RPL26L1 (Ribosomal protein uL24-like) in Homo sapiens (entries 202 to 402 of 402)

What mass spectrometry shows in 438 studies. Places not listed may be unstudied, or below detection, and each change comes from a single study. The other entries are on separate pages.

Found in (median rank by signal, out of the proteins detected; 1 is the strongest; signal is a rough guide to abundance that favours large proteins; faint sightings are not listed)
• Kasumi-1 cells — no. 2400 of 4500 (1 study)
• JeKo-1 cells — no. 2700 of 5500 (1 study)
• HEL92.1.7 cells — no. 2800 of 5800 (1 study)
• gastric cancer cell lines — no. 3200 of 7500 (1 study)
• Calu-3 cells — no. 3100 of 7400 (2 studies, 2100 to 4200)
• SK-N-BE(2)-C cells — no. 2500 of 4700 (1 study)
• U937 cells — no. 3000 of 6400 (1 study)
• aortic endothelial cells — no. 2900 of 6100 (2 studies, 2100 to 3700)
• glioma stem cells — no. 3100 of 7000 (1 study)
• mesenchymal stem cells — no. 2900 of 6300 (3 studies, 120 to 3900)
• UT-7 cells — no. 2900 of 5900 (1 study)
• AML cells — no. 3000 of 6600 (1 study)
• U2OS cells — no. 2800 of 5500 (6 studies, 1100 to 5800)
• KG-1a cells — no. 2900 of 6000 (1 study)
• mobilized peripheral blood CD34+ cells — no. 3400 of 8300 (1 study)
• HEK293 Flp-In cells — no. 3400 of 8400 (1 study)
• prostate tumor orthograft (Homo sapiens with Mus musculus) — no. 2000 of 3000 (1 study)
• H9 embryonic stem cells — no. 2500 of 4600 (1 study)
• Calu-3 cells (Homo sapiens with Severe acute respiratory syndrome coronavirus 2) — no. 3300 of 7500 (2 studies, 2300 to 4200)
• lung endothelial cells — no. 3500 of 8500 (1 study)
• A549 cells — no. 3200 of 7300 (9 studies, middle half 2600 to 4300)
• HUVEC — no. 3500 of 8500 (3 studies, 2500 to 4500)
• bronchial epithelial cells — no. 2800 of 5500 (1 study)
• iPSC-derived astrocytes — no. 3200 of 6900 (2 studies, 3000 to 3300)
• umbilical vein endothelial cells — no. 2900 of 5900 (2 studies, 2400 to 3500)
• blood outgrowth endothelial cells — no. 3500 of 8300 (1 study)
• NCI-H838 cells — no. 2200 of 3100 (1 study)
• C-28/I2 cells — no. 2400 of 3800 (1 study)
• Huh7 cells (Homo sapiens with Severe acute respiratory syndrome coronavirus 2) — no. 3400 of 7600 (1 study)
• brain — no. 3100 of 6300 (1 study)
• LGG275 astrocytoma cells — no. 2900 of 5300 (1 study)
• Caco-2 cells — no. 2700 of 4500 (3 studies, 1900 to 4200)
• CD4+ CAR-T cells — no. 2800 of 5100 (1 study)
• pericytes — no. 3200 of 6500 (1 study)
• naive T cells — no. 3000 of 5400 (1 study)
• bone marrow mesenchymal stromal cells — no. 3100 of 5800 (1 study)
• ERα-CALUX cells — no. 2800 of 4700 (1 study)
• pancreatic neuroendocrine neoplasm — no. 3500 of 7000 (1 study)
• BT-549 cells — no. 3500 of 7000 (3 studies, 920 to 4900)
• SW1463 cells — no. 3900 of 8600 (1 study)
• HFF-1 cells (Homo sapiens with Human betaherpesvirus 5) — no. 3000 of 5100 (1 study)
• A2780 cells — no. 3600 of 7600 (2 studies, 3200 to 4100)
• cardiac endothelial cells — no. 3900 of 8400 (1 study)
• HPNE cells — no. 3000 of 4900 (1 study)
• Huh7 cells — no. 3700 of 7500 (8 studies, middle half 2900 to 4100)
• A549 cells (Homo sapiens with Human adenovirus C serotype 5) — no. 3200 of 5600 (1 study)
• SK-N-BE(2) cells — no. 3700 of 7600 (1 study)
• HCC827 cells — no. 2900 of 4500 (2 studies, 500 to 5200)
• pancreatic stellate cells — no. 2800 of 4200 (1 study)
• WM239A cells — no. 3700 of 7200 (1 study)
• synovial fibroblasts — no. 3400 of 6000 (1 study)
• pericytes (Homo sapiens with Severe acute respiratory syndrome coronavirus 2) — no. 3500 of 6500 (1 study)
• SK-MEL-28 cells — no. 4600 of 11000 (1 study)
• pancreatic cancer cells — no. 3100 of 5100 (2 studies, 2600 to 3600)
• H441 cells — no. 3900 of 7700 (2 studies, 3700 to 4100)
• SIG-M5 cells — no. 3400 of 5800 (1 study)
• Caco-2 cells (Homo sapiens with Severe acute respiratory syndrome coronavirus 2) — no. 3400 of 5900 (2 studies, 2700 to 4200)
• OCI-AML5 cells — no. 3400 of 5900 (1 study)
• 1321N1 cells — no. 4700 of 11000 (1 study)
• stem cell-derived cerebral organoids — no. 3400 of 5600 (1 study)
• CD34+ hematopoietic stem/progenitor cells — no. 3800 of 7000 (1 study)
• NB4 cells — no. 3200 of 4900 (2 studies, 2700 to 3700)
• MM6 cells — no. 3500 of 5900 (1 study)
• HMC3 cells — no. 4100 of 8100 (2 studies, 3000 to 5200)
• cervical squamous cell carcinoma cells — no. 3600 of 6300 (1 study)
• memory T cells — no. 3400 of 5500 (1 study)
• NCI-H1975 cells — no. 4100 of 7900 (1 study)
• pancreatic tumor — no. 4200 of 8200 (2 studies, 3700 to 4700)
• MDA-MB-468 cells — no. 4400 of 8800 (2 studies, 4000 to 4700)
• iPSC-derived astrocytes (Homo sapiens with JC polyomavirus) — no. 4100 of 7600 (1 study)
• Mono-Mac-6 cells — no. 3600 of 6000 (1 study)
• pericytes (Homo sapiens with Human immunodeficiency virus 1 with Severe acute respiratory syndrome coronavirus 2) — no. 3800 of 6500 (1 study)
• kidney tubules — no. 3300 of 5000 (1 study)
• U-87 MG cells — no. 4200 of 7900 (2 studies, 3200 to 5200)
• RD cells — no. 4200 of 7700 (2 studies, 2400 to 5900)
• MM.1S cells — no. 3800 of 6400 (4 studies, 480 to 4400)
• PLB-985 cells — no. 3700 of 5900 (1 study)
• HaCaT cells (Homo sapiens with Human alphaherpesvirus 1) — no. 3700 of 5800 (1 study)
• head and neck squamous cell carcinoma tumor — no. 4700 of 9200 (1 study)
• patient-derived tumoroids — no. 4000 of 6600 (1 study)
• glioblastoma cells — no. 4100 of 6900 (2 studies, 1600 to 6600)
• breast tumor — no. 4200 of 6700 (1 study)
• DKFZ-BT40 cells — no. 3800 of 5600 (1 study)
• QBI-293 cells — no. 4200 of 7000 (1 study)
• MD55A3 cells — no. 4500 of 7700 (1 study)
• U1 cells (Homo sapiens with Human immunodeficiency virus 1) — no. 4200 of 6400 (1 study)
• A549-hACE2 cells — no. 4300 of 6700 (1 study)
• VL-17A cells — no. 4100 of 6100 (1 study)
• induced neurons — no. 5000 of 8700 (2 studies, 4400 to 5700)
• A549-hACE2 cells (Homo sapiens with Severe acute respiratory syndrome coronavirus 2) — no. 4400 of 6700 (1 study)
• OCI-AML2 cells — no. 4200 of 6100 (1 study)
• cancer cell lines — no. 4800 of 7300 (1 study)
• ovarian tumor — no. 5100 of 8100 (2 studies, 4300 to 5900)
• cultured cancer cells — no. 5500 of 8300 (1 study)
• SNU-C5 cells (Homo sapiens with Escherichia coli) — no. 6300 of 9100 (1 study)

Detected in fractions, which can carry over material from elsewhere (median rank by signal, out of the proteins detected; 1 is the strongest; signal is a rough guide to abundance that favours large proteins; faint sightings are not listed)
• IMR-90 cells, insoluble fraction — no. 55 of 7300 (1 study)
• HEK293T cells, microsomes — no. 89 of 6400 (1 study)
• Kelly cells, plasma membrane — no. 160 of 3400 (1 study)
• SH-SY5Y cells, plasma membrane — no. 260 of 4600 (1 study)
• NGP cells, plasma membrane — no. 310 of 5500 (1 study)
• Expi293F cells, ribosomes — no. 88 of 410 (1 study)
• NCCIT cells, membranes — no. 270 of 3400 (1 study)
• NLF cells, plasma membrane — no. 370 of 4300 (1 study)
• IMR-5 cells, plasma membrane — no. 400 of 4500 (1 study)
• fibroblasts, organelles (Homo sapiens with Murine respirovirus) — no. 650 of 6700 (1 study)
• HD-MB03 cells, nucleus — no. 380 of 2200 (1 study)
• endothelial cells, extracellular vesicles — no. 280 of 1100 (1 study)
• fibroblasts, organelles — no. 710 of 6700 (1 study)
• cerebral cortex, microvessels — no. 690 of 6100 (1 study)
• SK-N-BE(2)-C cells, plasma membrane — no. 620 of 4900 (1 study)
• liver, RIPA-insoluble fraction — no. 440 of 1600 (1 study)
• HEK293T cells, mitochondria — no. 600 of 2800 (1 study)
• SK-N-AS cells, plasma membrane — no. 760 of 4400 (1 study)
• NB-EBC1 cells, plasma membrane — no. 960 of 5000 (1 study)
• L363 cells, cell surface — no. 780 of 3000 (1 study)
• fibroblasts, nucleus — no. 1300 of 6600 (1 study)
• fibroblasts, nucleus (Homo sapiens with Murine respirovirus) — no. 1300 of 6600 (1 study)

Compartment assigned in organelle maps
• nucleus — NCI-H1975 cells, NCI-H2009 cells
• high-density nucleosol, including ribosome — HCC827 cells, MCF7 cells

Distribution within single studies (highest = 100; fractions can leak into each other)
• thyroid cancer cells 100, kidney cancer cell lines 77, pleura cancer cell lines 75, ovary cancer cell lines 59, down to upper aerodigestive tract cancer cell lines 29
• BEL-1 cells cell surface 100, KOPN-8 cells cell surface 63, REH cells cell surface 24, EBV B lymphoblastoid cells cell surface 19, down to RS4;11 cells cell surface 11
• PLB-985 cells 100, HEL92.1.7 cells 95, KG-1a cells 92, UT-7 cells 90, down to U-937 cells 16
• SK-N-AS cells 100, Jurkat cells 76, HEK293T cells 61, CAL-33 cells 26
• SNU-182 cells 100, HLE cells 71, HLF cells 51, HepG2 cells 37, down to Hep3B cells 17
• SK-MEL-2 cells 100, LPS141 cells 91, MCF7 cells 91, K562 cells 69, down to NCI-H1975 cells 15
• SNU-182 cells 100, HLE cells 71, HLF cells 51, PH5CM-LTb1 cells 41, down to Hep3B cells 17
• fractions of neural stem cells: cytosol 100, whole 72, nucleus 44
• fractions of HEK293T cells: microsomes 100, whole 19, REEP5-positive ER membrane vesicles 7
• fractions of HEK293T cells: microsomes 100, SEC61b-positive ER membrane vesicles 25, whole 20

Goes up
• 22Rv1 prostate cancer cells vs benign RWPE-1 cells, both in MEM, in human 22Rv1 prostate cancer cells vs human RWPE-1 benign prostate epithelial cells: 1.8-fold (n=3)
• PTGES3 CRISPRi knockdown vs control sgRNA, in human 22Rv1 prostate cancer cells expressing CRISPRi: 1.5-fold (n=3)
• EBV infection (4 days) vs uninfected, in primary B cells isolated from human peripheral blood and cultured: 1.6-fold (n=3)
• EBV infection (7 days) vs uninfected, in primary B cells isolated from human peripheral blood and cultured: 1.8-fold (n=3)
• EBV infection (14 days) vs uninfected, in primary B cells isolated from human peripheral blood and cultured: 1.5-fold (n=3)
• cortical organoids (IDMA medium) vs undifferentiated iPSCs, in 10-week cortical organoids differentiated from human induced pluripotent stem cells vs human induced pluripotent stem cells (UCLiOO017-A-1 line): 1.8-fold (n=3)
• rosiglitazone vs solvent control, in adipocytes differentiated in culture from stromal vascular fraction cells of human subcutaneous adipose tissue: 1.6-fold (n=7)
• passage 6 of conversion vs primed hESCs, in acid-extracted nuclear proteins from human H9 embryonic stem cells: 1.6-fold (n=4)
• CB039 (24 h) vs DMSO, in human HCT-116 colon cancer cells: 1.5-fold (n=4)
• CB093 (24 h) vs DMSO, in human HCT-116 colon cancer cells: 2-fold (n=4)
• indisulam (24 h) vs DMSO, in human HCT116 cells: 1.6-fold (n=6)
• 50 µM mitragynine (24 h) vs DMSO vehicle, in human HT-29 colorectal adenocarcinoma cells: 1.7-fold (n=5)
• severe alcohol-related hepatitis vs healthy liver, in RIPA-insoluble protein fraction of human liver tissue: 2.3-fold (n=11)
• LNCaP prostate cancer cells vs benign RWPE-1 cells, both in MEM, in human LNCaP prostate cancer cells vs human RWPE-1 benign prostate epithelial cells: 1.5-fold (n=3)
• long-term estrogen deprivation vs parental regular medium, in human MCF7 breast cancer cells: 1.6-fold (n=3)
• doxycycline-induced CDS2 knockout vs DMSO vehicle, in human OMM2.5 uveal melanoma cells expressing Cas9 with a doxycycline-inducible CDS2 sgRNA: 1.4-fold (n=3)
• PC3 prostate cancer cells vs benign RWPE-1 cells, both in MEM, in human PC3 prostate cancer cells vs human RWPE-1 benign prostate epithelial cells: 1.6-fold (n=3)
• MPP8 knockout vs non-targeting control, in human SK-N-BE2 neuroblastoma cells expressing Cas9: 6.4-fold (n=3)
• Semliki Forest virus infection vs mock, in human THP-1 cells: 2.3-fold (n=4)
• prostratin vs untreated, in human U1 promonocytic cells latently infected with HIV-1: 1.6-fold (n=3)

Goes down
• PR8 wild-type influenza A virus infection vs mock, in human A549 cells: 1.6-fold (n=6)
• influenza A virus infection (18 h) vs mock, in human A549 cells: 4.9-fold (n=3)
• FBL knockdown vs scrambled control, 96 h, in cultured human cells: 1.3-fold (n=3)
• heat shock vs control, in crude chromatin fraction of human HEK293 cells: 1.6-fold (n=3)
• hypoxia (1% O2, 1 week) vs normoxia (21% O2), in human HEK293 wild-type cells: 1.6-fold (n=3)
• day 2 vs day 0 of neuronal differentiation, in H9 human embryonic stem cells differentiating into induced neurons by NGN2 induction: 1.3-fold (n=2)
• day 4 vs day 0 of neuronal differentiation, in H9 human embryonic stem cells differentiating into induced neurons by NGN2 induction: 1.7-fold (n=2)
• day 6 vs day 0 of neuronal differentiation, in H9 human embryonic stem cells differentiating into induced neurons by NGN2 induction: 2.1-fold (n=2)
• day 8 vs day 0 of neuronal differentiation, in H9 human embryonic stem cells differentiating into induced neurons by NGN2 induction: 1.3-fold (n=2); this study has 2 more such comparisons
• palbociclib (7 days) vs DMSO, in serum-containing medium, in human MDA-MB-231 breast cancer cells: 1.4-fold (n=2)
• palbociclib (7 days) vs DMSO, serum-free medium for the last 24 h, in human MDA-MB-231 breast cancer cells: 1.4-fold (n=3)
• day 8 vs day 0 of neuronal induction, 2D culture, in human ReNcell neural stem cells differentiated into neurons: 1.5-fold (n=2)
• day 18 vs day 0 of neuronal induction, 2D culture, in human ReNcell neural stem cells differentiated into neurons: 1.7-fold (n=2)
• day 18 vs day 0 of neuronal induction, 3D culture, in human ReNcell neural stem cells differentiated into neurons: 1.4-fold (n=2)
• palbociclib alone (enlarged) vs palbociclib plus Torin1 for 6 days, in human RPE1 cells arrested in G1 with palbociclib: 1.4-fold (n=3)
• 10 µM TBBPS vs DMSO (8 days), in in vitro differentiated human SGBS adipocytes: 1.5-fold (n=4)
• 10 µM TCBPS vs DMSO (8 days), in in vitro differentiated human SGBS adipocytes: 1.9-fold (n=4)
• differentiated vs undifferentiated, wild type, in human SH-SY5Y neuroblastoma cells: 1.7-fold (n=3)
• SW620 vs SW480 cells, in human SW620 colorectal adenocarcinoma cells vs human SW480 colorectal adenocarcinoma cells: 1.4-fold (n=3)
• PMA-differentiated M0 macrophages vs undifferentiated THP-1 monocytes, in PMA-differentiated human THP-1 macrophages vs human THP-1 cells: 1.5-fold (n=3)
• CPSF6 knockdown vs non-silencing control, both at 32 °C, in human U-2 OS osteosarcoma cells: 1.6-fold (n=4)

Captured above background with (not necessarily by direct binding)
• GFP-ELOF1 pull-down vs GFP alone, untreated, in GFP pull-downs from chromatin-enriched fractions of human cells: quantified only in ELOF1 (n=4)
• GFP-ELOF1 pull-down vs GFP alone, after UV, in GFP pull-downs from chromatin-enriched fractions of human cells: quantified only in ELOF1 UV (n=4)
• mutant GFP-ELOF1 pull-down vs GFP alone, untreated, in GFP pull-downs from chromatin-enriched fractions of human cells: quantified only in ELOF1 mutant (n=4)
• mutant GFP-ELOF1 pull-down vs GFP alone, after UV, in GFP pull-downs from chromatin-enriched fractions of human cells: quantified only in ELOF1 mutant UV (n=4)
• NDUFAF5-HA pull-down vs mock, in anti-HA pull-downs from cultured human cells: quantified only in NDUFAF5-HA (n=5)
• tcDNA TSB-T3 pull-down vs beads alone, in streptavidin bead pull-downs from lysates of differentiated human KM571 muscle cells: quantified only in tcDNA TSB-T3 (n=3)
• METTL3-BirA* (C-terminal) pull-down vs NLS-BirA*, in streptavidin BioID pull-downs from human HEK293 T-REx Flp-In cells: 2.1-fold (n=4)
• BirA*-METTL3 (N-terminal) pull-down vs NLS-BirA*, in streptavidin BioID pull-downs from human HEK293 T-REx Flp-In cells: 2.3-fold (n=4)
• anti-IGF2BP3 pull-down vs control IgG, tunicamycin, in anti-IGF2BP3 or control IgG immunoprecipitates from human HCT116 cells: quantified only in IGF2BP3 tunicamycin (n=3)
• One-STrEP-LGP2 pull-down vs One-STrEP-Cherry pull-down, in Strep-tag pull-downs from human HEK293 cells: 3.2-fold (n=3)
• FLAG-MAPK1 pull-down vs empty vector pull-down, in anti-FLAG pull-downs from human HKE3 colon cancer cells: 2.2-fold (n=6)
• anti-FUS IP vs anti-Flag control IP, FUS P525L mutant, arsenite-stressed, in immunoprecipitates from human induced pluripotent stem cells: quantified only in P525L arsenite FUS IP (n=3)
• MYB ChIP vs IgG ChIP, both DMSO-treated, in ChIP pull-downs of crosslinked chromatin from human Jurkat cells: 2.2-fold (n=4)
• His6-Max pull-down vs His6-GFP control pull-down, in His6-tagged bait pull-downs on m-IMAC columns from human MCF-7 cell lysate: 3-fold (n=3, technical repeats)
• STAT1-TurboID vs TurboID-GFP, both with IFN-α2 for 20 min, in streptavidin pull-downs of biotinylated proteins from human MRC-5/hTERT lung fibroblasts expressing TurboID fusions: quantified only in STAT1 20 min (n=3)
• STAT1-TurboID vs TurboID-GFP, both with IFN-α2 for 120 min, in streptavidin pull-downs of biotinylated proteins from human MRC-5/hTERT lung fibroblasts expressing TurboID fusions: quantified only in STAT1 120 min (n=3)
• TMEM9B-AS1 RNA pull-down vs negative control RNA pull-down, in RNA pull-downs from differentiated primary human skeletal muscle myotubes: 9.2-fold (n=3)
• anti-SFPQ pull-down vs IgG pull-down, latent cells, in pull-downs from human TREx-BCBL1-RTA B cell lymphoma cells latently infected with KSHV: 5.8-fold (n=2)
• GFP-FAM111A wild type with doxycycline vs no doxycycline, in GFP-Trap pull-downs from human U2OS cells with doxycycline-inducible GFP-FAM111 constructs: quantified only in FAM111A WT (n=3)
• surface-biotinylated capture vs control capture, hypoxia, in streptavidin pull-downs from human U87MG glioma cells: quantified only in Surface hypoxia (n=3)
• endocytosed biotinylated capture vs control capture, hypoxia, in streptavidin pull-downs from human U87MG glioma cells: quantified only in Endocytosed hypoxia (n=3)
• ARID1A antibody pull-down vs IgG control, in anti-ARID1A co-immunoprecipitations from human UROtsa urothelial cells: 4.7-fold (n=3)
• MXP probe pull-down vs DMSO beads, in pull-downs from lysates of BRCA1-corrected human UWB1.289 ovarian cancer cells: quantified only in Corrected MXP (n=2)
• MXP probe pull-down vs negative-control probe MXP-NC, in pull-downs from lysates of BRCA1-corrected human UWB1.289 ovarian cancer cells: quantified only in Corrected MXP (n=2)

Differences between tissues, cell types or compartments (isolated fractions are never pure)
• microsomes vs cell lysate, in human HEK293T cells expressing cleavable epitope-tagged REEP5: 4.9-fold higher (n=3)
• microsomes vs cell lysate, in human HEK293T cells expressing cleavable epitope-tagged SEC61b: 4.9-fold higher (n=3)
• HLE cells vs PH5CH hepatocytes, in Homo sapiens: 2.5-fold higher (n=3)
• nucleus vs whole cell input, in human neural stem cells: 1.7-fold lower (n=4)
• nucleus vs cytosol, in human neural stem cells: 2.3-fold lower (n=4)
• hSYN1::dTomato+ neurons vs SOX2::EGFP+ progenitors at day 40, in Homo sapiens: 1.9-fold higher (n=3)
• hSYN1::dTomato+ neurons vs SOX2::EGFP+ progenitors at day 60, in Homo sapiens: 1.3-fold higher (n=3)